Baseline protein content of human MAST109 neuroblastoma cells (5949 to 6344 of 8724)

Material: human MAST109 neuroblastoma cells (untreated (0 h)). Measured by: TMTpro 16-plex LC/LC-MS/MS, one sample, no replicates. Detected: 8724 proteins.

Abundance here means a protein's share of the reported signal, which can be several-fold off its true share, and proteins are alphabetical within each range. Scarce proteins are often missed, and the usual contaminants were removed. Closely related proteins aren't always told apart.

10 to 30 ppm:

| Symbol | Accession |
| --- | --- |
| ABL2 | P42684 |
| ADA | P00813 |
| ADARB1 | P78563 |
| ADCY3 | O60266 |
| ADI1 | Q9BV57 |
| ADNP2 | Q6IQ32 |
| ALG10 | Q5BKT4 |
| ALG10B | Q5I7T1 |
| ALK | Q9UM73 |
| ALKBH1 | Q13686 |
| ANKRD44 | Q8N8A2 |
| ANKRD54 | Q6NXT1 |
| ARHGAP11A | Q6P4F7 |
| ARHGEF6 | Q15052 |
| ARMC1 | Q9NVT9 |
| ARMC10 | Q8N2F6 |
| ARMH3 | Q5T2E6 |
| ASCC2 | Q9H1I8 |
| ASH1L | Q9NR48 |
| ATAD5 | Q96QE3 |
| ATPAF2 | Q8N5M1 |
| B3KUH3 | B3KUH3 |
| B4DSA7 | B4DSA7 |
| B4GALNT4 | Q76KP1 |
| B7Z2F5 | B7Z2F5 |
| B7Z7D1 | B7Z7D1 |
| B8XY82 | B8XY82 |
| BACE1 | P56817 |
| BAD | Q92934 |
| BAHD1 | Q8TBE0 |
| BCKDHB | P21953 |
| BMPR1A | P36894 |
| BTBD10 | Q9BSF8 |
| C19orf47 | Q8N9M1 |
| C9orf78 | Q9NZ63 |
| CACHD1 | Q5VU97 |
| CADM1 | Q9BY67 |
| CASP7 | P55210 |
| CBFA2T2 | O43439 |
| CBY3 | A6NI87 |
| CCDC117 | Q8IWD4 |
| CCDC71 | Q8IV32 |
| CDC45 | O75419 |
| CDCA5 | Q96FF9 |
| CELF5 | Q8N6W0 |
| CENATAC | Q86UT8 |
| CENPM | Q9NSP4 |
| CENPQ | Q7L2Z9 |
| CEP162 | Q5TB80 |
| CEP170B | Q9Y4F5 |
| CEP57 | Q86XR8 |
| CERK | Q8TCT0 |
| CFAP20 | Q9Y6A4 |
| CHN2 | P52757 |
| CHRM3 | P20309 |
| CHSY1 | Q86X52 |
| CKAP2L | Q8IYA6 |
| COLEC12 | Q5KU26 |
| CPNE8 | Q86YQ8 |
| CRBN | Q96SW2 |
| CRLF3 | Q8IUI8 |
| CROT | Q9UKG9 |
| CSNK1G1 | U3KQB3 |
| CXXC5 | Q7LFL8 |
| CYB561 | P49447 |
| CYTH2 | Q99418 |
| DAAM1 | Q9Y4D1 |
| DAPK1 | P53355 |
| DDR2 | Q16832 |
| DENND2A | Q9ULE3 |
| DENND3 | A2RUS2 |
| DEPDC1 | Q5TB30 |
| DGKB | Q9Y6T7 |
| DHRS4 | Q9BTZ2 |
| DHX35 | Q9H5Z1 |
| DNAH12 | E9PG32 |
| DNAJC1 | Q96KC8 |
| DNAJC15 | Q9Y5T4 |
| DPH2 | Q9BQC3 |
| DTNBP1 | Q96EV8 |
| EAF1 | Q96JC9 |
| ECI2 | O75521 |
| EML2 | O95834 |
| ERICH1 | Q86X53 |
| EXO1 | Q9UQ84 |
| FAIM | Q9NVQ4 |
| FAM193B | Q96PV7 |
| FARP1 | Q9Y4F1 |
| FBXL19 | Q6PCT2 |
| FEZ2 | Q9UHY8 |
| FOXG1 | P55316 |
| FOXJ2 | Q9P0K8 |
| FOXO3 | O43524 |
| FOXRED2 | Q8IWF2 |
| FPGS | Q05932 |
| FRMD8 | Q9BZ67 |
| GABPA | Q06546 |
| GABRB3 | P28472 |
| GBA2 | Q9HCG7 |
| GCH1 | P30793 |
| GDE1 | Q9NZC3 |
| GEN1 | Q17RS7 |
| GFUS | Q13630 |
| GNPDA2 | Q8TDQ7 |
| GOLPH3L | Q9H4A5 |
| GRB10 | Q13322 |
| GRID1 | Q9ULK0 |
| GRK6 | P43250 |
| GRN | P28799 |
| GSDME | O60443 |
| H7C0S8 | H7C0S8 |
| HAUS7 | Q99871 |
| HCCS | P53701 |
| HEATR6 | Q6AI08 |
| HLA-A | P04439 |
| HSPG2 | P98160 |
| IGFBPL1 | Q8WX77 |
| IL17RD | Q8NFM7 |
| INPP5K | Q9BT40 |
| IPMK | Q8NFU5 |
| ITPRIP | Q8IWB1 |
| JARID2 | Q92833 |
| JPH1 | Q9HDC5 |
| KANK4 | Q5T7N3 |
| KANSL3 | Q9P2N6 |
| KDM4A | O75164 |
| KDM4E | B2RXH2 |
| KDM6B | O15054 |
| KHNYN | O15037 |
| KIAA0323 | D3DS77 |
| KIAA1671 | Q9BY89 |
| KIF26A | Q9ULI4 |
| KIF26B | Q2KJY2 |
| KLHL22 | Q53GT1 |
| KMT2E | Q8IZD2 |
| KRI1_10676674_96aa | KRI1_10676674_96aa |
| KTI12 | Q96EK9 |
| LAMP5 | Q9UJQ1 |
| LCMT2 | O60294 |
| LGALS8 | O00214 |
| LIFR | P42702 |
| LIMK1 | P53667 |
| LPP | Q93052 |
| LRCH4 | O75427 |
| MAML3 | Q96JK9 |
| MAN2A2 | P49641 |
| MAP3K21 | Q5TCX8 |
| MAP4K3 | Q8IVH8 |
| MAPKBP1 | O60336 |
| MAU2 | Q9Y6X3 |
| MEA1 | Q16626 |
| MEAK7 | Q6P9B6 |
| MED20 | Q9H944 |
| MED6 | O75586 |
| METTL18 | O95568 |
| MMP16 | P51512 |
| MNAT1 | P51948 |
| MOCS3 | O95396 |
| MPP1 | Q00013 |
| MTARC1 | Q5VT66 |
| MTHFS | P49914 |
| MTMR12 | Q9C0I1 |
| MTMR14 | Q8NCE2 |
| MTMR6 | Q9Y217 |
| MTX2 | O75431 |
| MYH3 | P11055 |
| NBR1 | Q14596 |
| NCOA3 | Q9Y6Q9 |
| NDRG4 | Q9ULP0 |
| NEIL3 | Q8TAT5 |
| NEK7 | Q8TDX7 |
| NEPRO | Q6NW34 |
| NIN | Q8N4C6 |
| NLGN3 | Q9NZ94 |
| NSL1 | Q96IY1 |
| NT5C3B | Q969T7 |
| NTMT1 | Q9BV86 |
| OBI1 | Q5W0B1 |
| OFD1 | O75665 |
| OSBPL11 | Q9BXB4 |
| OSGEP | Q9NPF4 |
| OTULINL | Q9NUU6 |
| OXNAD1 | Q96HP4 |
| PAK4 | O96013 |
| PAM | P19021 |
| PARD6A | Q9NPB6 |
| PARG | Q86W56 |
| PARVB | Q9HBI1 |
| PBLD | P30039 |
| PCDHGC4 | Q9Y5F7 |
| PCOLCE | Q15113 |
| PDE2A | O00408 |
| PDF | Q9HBH1 |
| PDGFRA | P16234 |
| PDP2 | Q9P2J9 |
| PEAK1 | Q9H792 |
| PEX14 | O75381 |
| PFKFB3 | Q16875 |
| PHACTR1 | Q9C0D0 |
| PHF23 | Q9BUL5 |
| PIGG | Q5H8A4 |
| PKD2 | Q13563 |
| PLCD3 | Q8N3E9 |
| PLEKHA5 | Q9HAU0 |
| PLEKHH3 | Q7Z736 |
| PLGRKT | Q9HBL7 |
| POFUT2 | Q9Y2G5 |
| POLR1F | Q3B726 |
| POLR1G | O15446 |
| PPFIBP1-ALK | G5EKE5 |
| PPP2R3C | Q969Q6 |
| PRDM15 | P57071 |
| PRMT9 | Q6P2P2 |
| PSEN1 | P49768 |
| PSEN2 | P49810 |
| PTDSS2 | Q9BVG9 |
| PTGR1 | Q14914 |
| PTPRS | Q13332 |
| PXK | Q7Z7A4 |
| Q9P0H6 | Q9P0H6 |
| RAB11FIP1 | Q6WKZ4 |
| RALGAPA2 | Q2PPJ7 |
| RANBP10 | Q6VN20 |
| RET | P07949 |
| RGS19 | P49795 |
| RHOT1 | Q8IXI2 |
| RMC1 | Q96DM3 |
| RNASEH2C | Q8TDP1 |
| RNF216 | Q9NWF9 |
| RNF220 | Q5VTB9 |
| RNF25 | Q96BH1 |
| RPAP2 | Q8IXW5 |
| RPIA | P49247 |
| RPS15 | P62841 |
| RPS6KA4 | O75676 |
| RPS6KA4_64126746_752aa | RPS6KA4_64126746_752aa |
| RSPRY1 | Q96DX4 |
| RTL8C | A6ZKI3 |
| RUSC1 | Q9BVN2 |
| SAP30L | Q9HAJ7 |
| SAT2 | Q96F10 |
| SCAP | Q12770 |
| SCD5 | Q86SK9 |
| SEMA3A | Q14563 |
| SF3B5 | Q9BWJ5 |
| SHPK | Q9UHJ6 |
| SLC12A9 | Q9BXP2 |
| SMG5 | Q9UPR3 |
| SMTN | P53814 |
| SMYD2 | Q9NRG4 |
| SNIP1 | Q8TAD8 |
| SNX29 | Q8TEQ0 |
| SNX8 | Q9Y5X2 |
| SORT1 | Q99523 |
| SPATA20 | Q8TB22 |
| SREBF2 | Q12772 |
| ST6GAL2 | Q96JF0 |
| ST8SIA3 | O43173 |
| STAMBP | O95630 |
| STK36 | Q9NRP7 |
| SYN2 | Q92777 |
| TAF1C | Q15572 |
| TAF5L | O75529 |
| TANK | Q92844 |
| TAX1BP1 | Q86VP1 |
| TBC1D20 | Q96BZ9 |
| TFAP2B | Q92481 |
| TIMM10B | Q9Y5J6 |
| TIMM17B | O60830 |
| TMEM41B | Q5BJD5 |
| TRIM29 | Q14134 |
| TRIM37 | O94972 |
| TRIOBP | Q9H2D6 |
| TRIP10 | Q15642 |
| TRIP6 | Q15654 |
| TSHZ3 | Q63HK5 |
| TTC12 | Q9H892 |
| TTC21B | Q7Z4L5 |
| TTC7B | Q86TV6 |
| TUBGCP5 | Q96RT8 |
| TUFT1 | Q9NNX1 |
| TYK2 | P29597 |
| UBAC2 | Q8NBM4 |
| uc003wfo.3 | uc003wfo.3 |
| UNC5B_72972586_997aa | UNC5B_72972586_997aa |
| UROD | P06132 |
| USF2 | Q15853 |
| USP1 | O94782 |
| USP28 | Q96RU2 |
| USP6NL | Q92738 |
| USPL1 | Q5W0Q7 |
| VPS11 | Q9H270 |
| VPS13B | Q7Z7G8 |
| VPS13D | Q5THJ4 |
| VPS41 | P49754 |
| WDR17 | Q8IZU2 |
| WDR35 | Q9P2L0 |
| WDR37 | Q9Y2I8 |
| WDR73 | Q6P4I2 |
| XRCC3 | O43542 |
| YEATS2 | Q9ULM3 |
| ZBTB39 | O15060 |
| ZC3H7B | Q9UGR2 |
| ZC4H2 | Q9NQZ6 |
| ZDHHC5 | Q9C0B5 |
| ZFTRAF1 | P0DTL6 |
| ZKSCAN8 | Q15776 |
| ZNF131 | P52739 |
| ZNF277 | Q9NRM2 |
| ZNF358 | Q9NW07 |
| ZNF503 | Q96F45 |
| ZNF800 | Q2TB10 |
| ZNF888 | P0CJ79 |
| ZSCAN29 | Q8IWY8 |
| ZYG11B | Q9C0D3 |

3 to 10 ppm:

| Gene | Accession |
| --- | --- |
| A0A0G2R4E5 | A0A0G2R4E5 |
| ADGRB1 | O14514 |
| AK5 | Q9Y6K8 |
| AMER3 | Q8N944 |
| AMT | P48728 |
| ASB3 | Q9Y575 |
| ASXL2 | Q76L83 |
| B4DRQ6 | B4DRQ6 |
| BCL10 | O95999 |
| BCL11B | Q9C0K0 |
| BRWD1 | Q9NSI6 |
| C11orf54 | Q9H0W9 |
| CAMK2A | A0A5F9ZH50 |
| CBARP | Q8N350 |
| CCDC97 | Q96F63 |
| CEP104 | O60308 |
| CLCN5 | P51795 |
| COL6A3 | P12111 |
| DOK1 | Q99704 |
| DPP7 | Q9UHL4 |
| DVL1 | O14640 |
| ETFDH | Q16134 |
| FBP1 | P09467 |
| FRA10AC1 | Q70Z53 |
| FRAT2 | O75474 |
| GAB1 | Q13480 |
| GAB2 | Q9UQC2 |
| GABRA5 | P31644 |
| GLCE | O94923 |
| GPAM | Q9HCL2 |
| GTPBP8 | Q8N3Z3 |
| HPS5 | Q9UPZ3 |
| INPP1 | P49441 |
| INTU | Q9ULD6 |
| J3QRE1 | J3QRE1 |
| JAK1 | P23458 |
| JAKMIP2 | Q96AA8 |
| KANSL2 | Q9H9L4 |
| KLHDC2 | Q9Y2U9 |
| LRP6 | O75581 |
| MEF2D | Q14814 |
| MSL3 | Q8N5Y2 |
| MTRES1 | Q9P0P8 |
| MYSM1 | Q5VVJ2 |
| NCAN | O14594 |
| NEB | P20929 |
| NFKB2 | Q00653 |
| NGLY1 | Q96IV0 |
| NLGN2 | Q8NFZ4 |
| PCNX1 | Q96RV3 |
| PDE10A | Q9Y233 |
| PIK3CA | P42336 |
| PJA1 | Q8NG27 |
| PKIG | Q9Y2B9 |
| PMF1 | Q6P1K2 |
| RIPK2 | O43353 |
| RPL36 | Q9Y3U8 |
| SALL2 | Q9Y467 |
| SAMD4B | Q5PRF9 |
| SCARB1 | Q8WTV0 |
| SDF2 | Q99470 |
| SECISBP2 | Q96T21 |
| SINHCAF | Q9NP50 |
| SLC25A46 | Q96AG3 |
| SLC25A51 | Q9H1U9 |
| SLC66A2 | Q8N2U9 |
| SPTBN5 | Q9NRC6 |
| SYNGAP1 | Q96PV0 |
| TMED9 | Q9BVK6 |
| TMUB2 | Q71RG4 |
| TNFRSF10B | O14763 |
| TNKS | O95271 |
| TNKS2 | Q9H2K2 |
| TYW3 | Q6IPR3 |
| USP20 | Q9Y2K6 |
| WDR83 | Q9BRX9 |
| ZBED1 | O96006 |
| ZFP36L2 | P47974 |
| ZFYVE26 | Q68DK2 |
| ZHX2 | Q9Y6X8 |
| ZKSCAN1_99621129_200aa | ZKSCAN1_99621129_200aa |